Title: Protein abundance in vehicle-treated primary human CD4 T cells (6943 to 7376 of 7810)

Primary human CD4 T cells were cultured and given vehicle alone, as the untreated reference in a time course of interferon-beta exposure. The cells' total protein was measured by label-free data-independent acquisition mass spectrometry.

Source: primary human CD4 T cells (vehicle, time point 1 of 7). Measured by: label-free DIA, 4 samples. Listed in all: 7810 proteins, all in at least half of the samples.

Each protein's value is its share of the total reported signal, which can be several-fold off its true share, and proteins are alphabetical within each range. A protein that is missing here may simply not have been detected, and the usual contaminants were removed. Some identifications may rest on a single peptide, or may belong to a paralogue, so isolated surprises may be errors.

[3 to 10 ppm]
ABCC4 (ATP-binding cassette sub-family C member 4)
ABHD5 (1-acylglycerol-3-phosphate O-acyltransferase ABHD5)
ACBD6 (Acyl-CoA-binding domain-containing protein 6)
ACSL6 (Long-chain-fatty-acid--CoA ligase 6)
ADCY7 (Adenylate cyclase type 7)
ALKBH8 (tRNA (carboxymethyluridine(34)-5-O)-methyltransferase ALKBH8)
ALOX5 (Polyunsaturated fatty acid 5-lipoxygenase)
ANKRD54 (Ankyrin repeat domain-containing protein 54)
ANLN (Anillin)
APOBEC3D (DNA dC->dU-editing enzyme APOBEC-3D)
APP (Amyloid-beta precursor protein)
ARHGAP26 (Rho GTPase-activating protein 26)
ARID5A (AT-rich interactive domain-containing protein 5A)
ARL14EP (ARL14 effector protein)
ARR3 (Arrestin-C)
ATG12 (Ubiquitin-like protein ATG12)
ATP11A (Phospholipid-transporting ATPase IH)
ATXN7 (Ataxin-7)
AUTS2 (Autism susceptibility gene 2 protein)
B4GALT7 (Beta-1,4-galactosyltransferase 7)
BAP1 (Ubiquitin carboxyl-terminal hydrolase BAP1)
BATF (Basic leucine zipper transcriptional factor ATF-like)
BRIP1 (Fanconi anemia group J protein)
BRWD1 (Bromodomain and WD repeat-containing protein 1)
BTBD10 (BTB/POZ domain-containing protein 10)
C18orf32 (UPF0729 protein C18orf32)
C3orf18 (Uncharacterized protein C3orf18)
CACUL1 (CDK2-associated and cullin domain-containing protein 1)
CALCOCO1 (Calcium-binding and coiled-coil domain-containing protein 1)
CAMKK1 (Calcium/calmodulin-dependent protein kinase kinase 1)
CBS (Cystathionine beta-synthase)
CCDC15 (Coiled-coil domain-containing protein 15)
CCNB2 (G2/mitotic-specific cyclin-B2)
CCNE1 (G1/S-specific cyclin-E1)
CCNT2 (Cyclin-T2)
CCR1 (C-C chemokine receptor type 1)
CCR6 (C-C chemokine receptor type 6)
CDC42EP3 (Cdc42 effector protein 3)
CDC7 (Cell division cycle 7-related protein kinase)
CDK5RAP2 (CDK5 regulatory subunit-associated protein 2)
CDKN1A (Cyclin-dependent kinase inhibitor 1)
CDKN2C (Cyclin-dependent kinase 4 inhibitor C)
CDR2 (Cerebellar degeneration-related protein 2)
CEP128 (Centrosomal protein of 128 kDa)
CEP152 (Centrosomal protein of 152 kDa)
CFAP418 (Cilia- and flagella-associated protein 418)
CFL2 (Cofilin-2)
CHD9 (Chromodomain-helicase-DNA-binding protein 9)
CHFR (E3 ubiquitin-protein ligase CHFR)
CHML (Rab proteins geranylgeranyltransferase component A 2)
CHPF2 (Chondroitin sulfate glucuronyltransferase)
CHST11 (Carbohydrate sulfotransferase 11)
CHST14 (Carbohydrate sulfotransferase 14)
CISD3 (CDGSH iron-sulfur domain-containing protein 3, mitochondrial)
CRELD1 (Protein disulfide isomerase CRELD1)
CTSO (Cathepsin O)
CUL9 (Cullin-9)
DAPK3 (Death-associated protein kinase 3)
DCLRE1C (Protein artemis)
DDX60L (Probable ATP-dependent RNA helicase DDX60-like)
DGAT1 (Diacylglycerol O-acyltransferase 1)
DHRS11 (Dehydrogenase/reductase SDR family member 11)
DIP2A (Disco-interacting protein 2 homolog A)
DNLZ (DNL-type zinc finger protein)
DOT1L (Histone-lysine N-methyltransferase, H3 lysine-79 specific)
DSTYK (Dual serine/threonine and tyrosine protein kinase)
DYNC2I2 (Cytoplasmic dynein 2 intermediate chain 2)
ECT2 (Protein ECT2)
EDEM2 (ER degradation-enhancing alpha-mannosidase-like protein 2)
EEIG2 (EEIG family member 2)
ENTPD4 (Ectonucleoside triphosphate diphosphohydrolase 4)
ESPL1 (Separin)
ETFRF1 (Electron transfer flavoprotein regulatory factor 1)
F13A1 (Coagulation factor XIII A chain)
FAM193A (Protein FAM193A)
FAM53B (Protein FAM53B)
FAR2 (Fatty acyl-CoA reductase 2)
FBLL1 (RNA 2'-O-methyltransferase FBLL1)
FBXO9 (F-box only protein 9)
FHIP2B (FHF complex subunit HOOK-interacting protein 2B)
FIGNL1 (Fidgetin-like protein 1)
FXYD5 (FXYD domain-containing ion transport regulator 5)
GALNT12 (Polypeptide N-acetylgalactosaminyltransferase 12)
GCSAM (Germinal center-associated signaling and motility protein)
GNPTG (N-acetylglucosamine-1-phosphotransferase subunit gamma)
GOLGA1 (Golgin subfamily A member 1)
GPCPD1 (Glycerophosphocholine phosphodiesterase GPCPD1)
GPR155 (Lysosomal cholesterol signaling protein)
GRAMD1B (Protein Aster-B)
GSE1 (Genetic suppressor element 1)
GXYLT1 (Glucoside xylosyltransferase 1)
H4C7 (Histone H4-like protein type G)
HABP4 (Intracellular hyaluronan-binding protein 4)
HECTD4 (Probable E3 ubiquitin-protein ligase HECTD4)
HERC6 (Probable E3 ubiquitin-protein ligase HERC6)
HMBOX1 (Homeobox-containing protein 1)
HSH2D (Hematopoietic SH2 domain-containing protein)
HSPBAP1 (HSPB1-associated protein 1)
IBTK (Inhibitor of Bruton tyrosine kinase)
ICE1 (Little elongation complex subunit 1)
IFI44 (Interferon-induced protein 44)
IFT20 (Intraflagellar transport protein 20 homolog)
IL10RB (Interleukin-10 receptor subunit beta)
IL17RA (Interleukin-17 receptor A)
IL6ST (Interleukin-6 receptor subunit beta)
INO80B (INO80 complex subunit B)
INPP5F (Phosphatidylinositide phosphatase SAC2)
IRS1 (Insulin receptor substrate 1)
ITGB3BP (Centromere protein R)
ITPRID2 (Protein ITPRID2)
ITPRIPL1 (Inositol 1,4,5-trisphosphate receptor-interacting protein-like 1)
JADE1 (Protein Jade-1)
JARID2 (Protein Jumonji)
JOSD2 (Josephin-2)
KAT6A (Histone acetyltransferase KAT6A)
KCTD2 (BTB/POZ domain-containing protein KCTD2)
KIAA0319L (Dyslexia-associated protein KIAA0319-like protein)
KIAA1191 (Putative monooxygenase p33MONOX)
KLHDC3 (Kelch domain-containing protein 3)
KLHL7 (Kelch-like protein 7)
LIPE (Hormone-sensitive lipase)
LMBR1 (Limb region 1 protein homolog)
LMF1 (Lipase maturation factor 1)
LRR1 (Leucine-rich repeat protein 1)
LYZ (Lysozyme C)
MAP2K5 (Dual specificity mitogen-activated protein kinase kinase 5)
MARCKS (Myristoylated alanine-rich C-kinase substrate)
MCM10 (Protein MCM10 homolog)
METTL18 (Histidine protein methyltransferase 1 homolog)
MFSD8 (Major facilitator superfamily domain-containing protein 8)
MIEF1 (Mitochondrial dynamics protein MIEF1)
MIIP (Migration and invasion-inhibitory protein)
MINDY1 (Ubiquitin carboxyl-terminal hydrolase MINDY-1)
MKNK2 (MAP kinase-interacting serine/threonine-protein kinase 2)
MLH3 (DNA mismatch repair protein Mlh3)
MLLT10 (Protein AF-10)
MPND (MPN domain-containing protein)
MRFAP1 (MORF4 family-associated protein 1)
MRPL20 (Large ribosomal subunit protein bL20m)
MRPS18C (Small ribosomal subunit protein bS18m)
MTMR9 (Myotubularin-related protein 9)
MTRES1 (Mitochondrial transcription rescue factor 1)
MTRF1 (Peptide chain release factor 1, mitochondrial)
MTX3 (Metaxin-3)
MYO9A (Unconventional myosin-IXa)
NAA80 (N-alpha-acetyltransferase 80)
NAB1 (NGFI-A-binding protein 1)
NACC2 (Nucleus accumbens-associated protein 2)
NDUFB2 (NADH dehydrogenase [ubiquinone] 1 beta subcomplex subunit 2, mitochondrial)
NET1 (Neuroepithelial cell-transforming gene 1 protein)
NEU3 (Sialidase-3)
NFIC (Nuclear factor 1 C-type)
NMES1 (Normal mucosa of esophagus-specific gene 1 protein)
NR1H2 (Oxysterols receptor LXR-beta)
NUDT15 (Nucleotide triphosphate diphosphatase NUDT15)
NUDT8 (Mitochondrial coenzyme A diphosphatase NUDT8)
OGFOD3 (2-oxoglutarate and iron-dependent oxygenase domain-containing protein 3)
OSBPL2 (Oxysterol-binding protein-related protein 2)
OSGEPL1 (tRNA N6-adenosine threonylcarbamoyltransferase, mitochondrial)
PACS2 (Phosphofurin acidic cluster sorting protein 2)
PALLD (Palladin)
PARP8 (Protein mono-ADP-ribosyltransferase PARP8)
PF4 (Platelet factor 4)
PGAP6 (Post-GPI attachment to proteins factor 6)
PHF1 (PHD finger protein 1)
PIAS3 (E3 SUMO-protein ligase PIAS3)
PIGQ (Phosphatidylinositol N-acetylglucosaminyltransferase subunit Q)
PIK3R5 (Phosphoinositide 3-kinase regulatory subunit 5)
PIP5K1C (Phosphatidylinositol 4-phosphate 5-kinase type-1 gamma)
PJA1 (E3 ubiquitin-protein ligase Praja-1)
PKMYT1 (Membrane-associated tyrosine- and threonine-specific cdc2-inhibitory kinase)
PLA2G6 (85/88 kDa calcium-independent phospholipase A2)
PLEKHM2 (Pleckstrin homology domain-containing family M member 2)
PLXNA1 (Plexin-A1)
PMS2P11 (Putative postmeiotic segregation increased 2-like protein 11)
PNISR (Arginine/serine-rich protein PNISR)
POLH (DNA polymerase eta)
POLR3B (DNA-directed RNA polymerase III subunit RPC2)
POLR3C (DNA-directed RNA polymerase III subunit RPC3)
PPM1K (Protein phosphatase Mn(2+)-dependent 1K)
PRKD3 (Serine/threonine-protein kinase D3)
PRR14L (Protein PRR14L)
PSRC1 (Proline/serine-rich coiled-coil protein 1)
PTDSS2 (Phosphatidylserine synthase 2)
PTGER4 (Prostaglandin E2 receptor EP4 subtype)
PTP4A3 (Protein tyrosine phosphatase type IVA 3)
PTPRO (Receptor-type tyrosine-protein phosphatase O)
PWWP2A (PWWP domain-containing protein 2A)
PXMP2 (Peroxisomal membrane protein 2)
RAB33B (Ras-related protein Rab-33B)
RAB3D (Ras-related protein Rab-3D)
RBM48 (RNA-binding protein 48)
RIC1 (Guanine nucleotide exchange factor subunit RIC1)
RIPK2 (Receptor-interacting serine/threonine-protein kinase 2)
RPP14 (Ribonuclease P protein subunit p14)
RPS6KC1 (Ribosomal protein S6 kinase delta-1)
RRN3 (RNA polymerase I-specific transcription initiation factor RRN3)
RTP4 (Receptor-transporting protein 4)
SCAI (Protein SCAI)
SCAND1 (SCAN domain-containing protein 1)
SCNM1 (Sodium channel modifier 1)
SDR39U1 (Epimerase family protein SDR39U1)
SDSL (Serine dehydratase-like)
SGO2 (Shugoshin 2)
SH3BP5L (SH3 domain-binding protein 5-like)
SIDT2 (SID1 transmembrane family member 2)
SLAMF6 (SLAM family member 6)
SLC25A25 (Mitochondrial adenyl nucleotide antiporter SLC25A25)
SLC27A3 (Long-chain fatty acid transport protein 3)
SLC30A5 (Proton-coupled zinc antiporter SLC30A5)
SLC39A6 (Zinc transporter ZIP6)
SLF2 (SMC5-SMC6 complex localization factor protein 2)
SMAD1 (Mothers against decapentaplegic homolog 1)
SMYD4 (Protein-lysine N-methyltransferase SMYD4)
SNAPC4 (snRNA-activating protein complex subunit 4)
SPHK2 (Sphingosine kinase 2)
SPOP (Speckle-type POZ protein)
SPP2 (Secreted phosphoprotein 24)
STAG3 (Cohesin subunit SA-3)
SULT1A3/SULT1A4 (Sulfotransferase 1A3)
SULT1B1 (Sulfotransferase 1B1)
SUMF1 (Formylglycine-generating enzyme)
SUPT3H (Transcription initiation protein SPT3 homolog)
SUV39H2 (Histone-lysine N-methyltransferase SUV39H2)
TC2N (Tandem C2 domains nuclear protein)
TECPR2 (Tectonin beta-propeller repeat-containing protein 2)
TEN1 (CST complex subunit TEN1)
THAP1 (THAP domain-containing protein 1)
TMEM131L (Transmembrane protein 131-like)
TMEM87A (Transmembrane protein 87A)
TP53I11 (Tumor protein p53-inducible protein 11)
TPRN (Taperin)
TRABD2A (Metalloprotease TIKI1)
TRAPPC13 (Trafficking protein particle complex subunit 13)
TRMT10A (tRNA methyltransferase 10 homolog A)
TRPC4AP (Short transient receptor potential channel 4-associated protein)
TRPM2 (Transient receptor potential cation channel subfamily M member 2)
TTC14 (Tetratricopeptide repeat protein 14)
TTC17 (Tetratricopeptide repeat protein 17)
TTC33 (Tetratricopeptide repeat protein 33)
TWNK (Twinkle mtDNA helicase)
TXNDC11 (Thioredoxin domain-containing protein 11)
UBA52 (Ubiquitin-ribosomal protein eL40 fusion protein)
UBE3B (Ubiquitin-protein ligase E3B)
UBN1 (Ubinuclein-1)
USP12 (Ubiquitin carboxyl-terminal hydrolase 12)
USP42 (Ubiquitin carboxyl-terminal hydrolase 42)
UXS1 (UDP-glucuronic acid decarboxylase 1)
VDR (Vitamin D3 receptor)
WDR20 (WD repeat-containing protein 20)
WWOX (WW domain-containing oxidoreductase)
XAF1 (XIAP-associated factor 1)
XYLB (Xylulose kinase)
XYLT1 (Xylosyltransferase 1)
XYLT2 (Xylosyltransferase 2)
YAF2 (YY1-associated factor 2)
ZBTB38 (Zinc finger and BTB domain-containing protein 38)
ZCCHC2 (Zinc finger CCHC domain-containing protein 2)
ZDHHC12 (Palmitoyltransferase ZDHHC12)
ZEB1 (Zinc finger E-box-binding homeobox 1)
ZFAND5 (AN1-type zinc finger protein 5)
ZFP64 (Zinc finger protein 64)
ZFYVE26 (Zinc finger FYVE domain-containing protein 26)
ZHX1 (Zinc fingers and homeoboxes protein 1)
ZNF267 (Zinc finger protein 267)
ZNF395 (Zinc finger protein 395)
ZNF444 (Zinc finger protein 444)
ZNF581 (Zinc finger protein 581)
ZNF845 (Zinc finger protein 845)
ZNF865 (Zinc finger protein 865)
ZNHIT6 (Box C/D snoRNA protein 1)

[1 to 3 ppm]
ABCB6 (ATP-binding cassette sub-family B member 6)
ABCC5 (ATP-binding cassette sub-family C member 5)
ABL2 (Tyrosine-protein kinase ABL2)
AGPAT2 (1-acyl-sn-glycerol-3-phosphate acyltransferase beta)
AKR1C3 (Aldo-keto reductase family 1 member C3)
ASB7 (Ankyrin repeat and SOCS box protein 7)
ASPH (Aspartyl/asparaginyl beta-hydroxylase)
ATRN (Attractin)
BACH1 (Transcription regulator protein BACH1)
BAHD1 (Bromo adjacent homology domain-containing 1 protein)
BLTP2 (Bridge-like lipid transfer protein family member 2)
BTBD9 (BTB/POZ domain-containing protein 9)
C22orf39 (Synaptic plasticity regulator PANTS)
C9orf72 (Guanine nucleotide exchange factor C9orf72)
CARD17P (Putative caspase recruitment domain-containing protein 17P)
CARD6 (Caspase recruitment domain-containing protein 6)
CASTOR2 (Cytosolic arginine sensor for mTORC1 subunit 2)
CCDC85B (Coiled-coil domain-containing protein 85B)
CENPP (Centromere protein P)
CENPX (Centromere protein X)
CIC (Protein capicua homolog)
CIR1 (Corepressor interacting with RBPJ 1)
COA1 (Cytochrome c oxidase assembly factor 1 homolog)
COX6A1 (Cytochrome c oxidase subunit 6A1, mitochondrial)
CPAP (Centrosomal P4.1-associated protein)
CPEB2 (Cytoplasmic polyadenylation element-binding protein 2)
CRAMP1 (Protein cramped-like)
CTTN (Src substrate cortactin)
DAP (Death-associated protein 1)
DHRS3 (Short-chain dehydrogenase/reductase 3)
DNAAF2 (Protein kintoun)
DPF3 (Zinc finger protein DPF3)
DUSP6 (Dual specificity protein phosphatase 6)
DYNC2I1 (Cytoplasmic dynein 2 intermediate chain 1)
E2F2 (Transcription factor E2F2)
EAF1 (ELL-associated factor 1)
EPPK1 (Epiplakin)
FAIM (Fas apoptotic inhibitory molecule 1)
FAM20B (Glycosaminoglycan xylosylkinase)
FANCA (Fanconi anemia group A protein)
FANCG (Fanconi anemia group G protein)
FBXL15 (F-box/LRR-repeat protein 15)
FBXL3 (F-box/LRR-repeat protein 3)
FBXO11 (F-box only protein 11)
FER (Tyrosine-protein kinase Fer)
GATM (Glycine amidinotransferase, mitochondrial)
GBA2 (Non-lysosomal glucosylceramidase)
GHDC (GH3 domain-containing protein)
GORASP1 (Golgi reassembly-stacking protein 1)
GSDME (Gasdermin-E)
HBP1 (HMG box-containing protein 1)
HERPUD1 (Homocysteine-responsive endoplasmic reticulum-resident ubiquitin-like domain member 1 protein)
HOOK1 (Protein Hook homolog 1)
HSBP1 (Heat shock factor-binding protein 1)
IFNGR1 (Interferon gamma receptor 1)
IGF1R (Insulin-like growth factor 1 receptor)
IGFBP4 (Insulin-like growth factor-binding protein 4)
IL1RN (Interleukin-1 receptor antagonist protein)
ITFG2 (KICSTOR complex protein ITFG2)
ITGA1 (Integrin alpha-1)
JAKMIP1 (Janus kinase and microtubule-interacting protein 1)
KCTD10 (BTB/POZ domain-containing adapter for CUL3-mediated RhoA degradation protein 3)
KCTD7 (BTB/POZ domain-containing protein KCTD7)
KIAA0513 (Uncharacterized protein KIAA0513)
KLHL26 (Kelch-like protein 26)
KLHL42 (Kelch-like protein 42)
KMT2E (Inactive histone-lysine N-methyltransferase 2E)
LATS1 (Serine/threonine-protein kinase LATS1)
LCMT2 (tRNA wybutosine-synthesizing protein 4)
LCOR (Ligand-dependent corepressor)
LMCD1 (LIM and cysteine-rich domains protein 1)
LTB4R (Leukotriene B4 receptor 1)
LYRM4 (LYR motif-containing protein 4)
MAGI3 (Membrane-associated guanylate kinase, WW and PDZ domain-containing protein 3)
MAML1 (Mastermind-like protein 1)
MAML2 (Mastermind-like protein 2)
MCC (Colorectal mutant cancer protein)
MCFD2 (Multiple coagulation factor deficiency protein 2)
MDFIC (MyoD family inhibitor domain-containing protein)
MED13L (Mediator of RNA polymerase II transcription subunit 13-like)
MMACHC (Cyanocobalamin reductase / alkylcobalamin dealkylase)
MR1 (Major histocompatibility complex class I-related protein 1)
MRPL57 (Large ribosomal subunit protein mL63)
MRS2 (Magnesium transporter MRS2 homolog, mitochondrial)
MRTFA (Myocardin-related transcription factor A)
MTF1 (Metal regulatory transcription factor 1)
MTSS1 (Protein MTSS 1)
MXD4 (Max dimerization protein 4)
MYBL2 (Myb-related protein B)
NCF1B/NCF1C/NCF1 (Putative neutrophil cytosol factor 1B)
NCOA4 (Nuclear receptor coactivator 4)
NFAT5 (Nuclear factor of activated T-cells 5)
NUDT7 (Peroxisomal coenzyme A diphosphatase NUDT7)
ORAI2 (Protein orai-2)
OXLD1 (Oxidoreductase-like domain-containing protein 1)
PDE4D (3',5'-cyclic-AMP phosphodiesterase 4D)
PHF20 (PHD finger protein 20)
PIGM (GPI alpha-1,4-mannosyltransferase I, catalytic subunit)
PIK3R6 (Phosphoinositide 3-kinase regulatory subunit 6)
PLOD1 (Procollagen-lysine,2-oxoglutarate 5-dioxygenase 1)
PNPLA4 (Patatin-like phospholipase domain-containing protein 4)
POGK (Pogo transposable element with KRAB domain)
POLM (DNA-directed DNA/RNA polymerase mu)
POLRMT (DNA-directed RNA polymerase, mitochondrial)
POMGNT2 (Protein O-linked-mannose beta-1,4-N-acetylglucosaminyltransferase 2)
PPP1R37 (Protein phosphatase 1 regulatory subunit 37)
PPP1R3F (Protein phosphatase 1 regulatory subunit 3F)
PRDM1 (PR domain zinc finger protein 1)
PRELID3B (PRELI domain containing protein 3B)
PRR5 (Proline-rich protein 5)
PTEN (Phosphatidylinositol 3,4,5-trisphosphate 3-phosphatase and dual-specificity protein phosphatase PTEN)
PUSL1 (tRNA pseudouridine synthase-like 1)
RAB11FIP5 (Rab11 family-interacting protein 5)
RAB30 (Ras-related protein Rab-30)
RAD54L (DNA repair and recombination protein RAD54-like)
RB1CC1 (RB1-inducible coiled-coil protein 1)
RBM4B (RNA-binding protein 4B)
RFXANK (DNA-binding protein RFXANK)
RNASEL (2-5A-dependent ribonuclease)
RNF145 (RING finger protein 145)
RNF41 (E3 ubiquitin-protein ligase NRDP1)
RP9 (Retinitis pigmentosa 9 protein)
RXRA (Retinoic acid receptor RXR-alpha)
SAC3D1 (SAC3 domain-containing protein 1)
SCRN1 (Secernin-1)
SELENON (Selenoprotein N)
SIL1 (Nucleotide exchange factor SIL1)
SLC25A42 (Mitochondrial coenzyme A transporter SLC25A42)
SLC35F3 (Solute carrier family 35 member F3)
SLC39A8 (Metal cation symporter ZIP8)
SNX29 (Sorting nexin-29)
SOS2 (Son of sevenless homolog 2)
SRRD (SRR1-like protein)
STARD5 (StAR-related lipid transfer protein 5)
STX2 (Syntaxin-2)
SYT11 (Synaptotagmin-11)
SZT2 (KICSTOR complex protein SZT2)
TAF1 (Transcription initiation factor TFIID subunit 1)
TAF1C (TATA box-binding protein-associated factor RNA polymerase I subunit C)
TBC1D2 (TBC1 domain family member 2A)
TEX2 (Testis-expressed protein 2)
TGFBR3 (Transforming growth factor beta receptor type 3)
TM7SF2 (Delta(14)-sterol reductase TM7SF2)
TMEM156 (Transmembrane protein 156)
TPGS1 (Tubulin polyglutamylase complex subunit 1)
TRAK2 (Trafficking kinesin-binding protein 2)
TRAV19 (T cell receptor alpha variable 19)
TSPYL1 (Testis-specific Y-encoded-like protein 1)
USP37 (Ubiquitin carboxyl-terminal hydrolase 37)
VPS54 (Vacuolar protein sorting-associated protein 54)
WDTC1 (WD and tetratricopeptide repeats protein 1)
YOD1 (Ubiquitin thioesterase OTU1)
YY1AP1 (YY1-associated protein 1)
ZBTB24 (Zinc finger and BTB domain-containing protein 24)
ZC3H3 (Zinc finger CCCH domain-containing protein 3)
ZC3H6 (Zinc finger CCCH domain-containing protein 6)
ZDHHC4 (Palmitoyltransferase ZDHHC4)
ZER1 (Protein zer-1 homolog)
ZMAT3 (Zinc finger matrin-type protein 3)
ZMIZ2 (Zinc finger MIZ domain-containing protein 2)
ZNF691 (Zinc finger protein 691)
ZNF701 (Zinc finger protein 701)
ZXDC (Zinc finger protein ZXDC)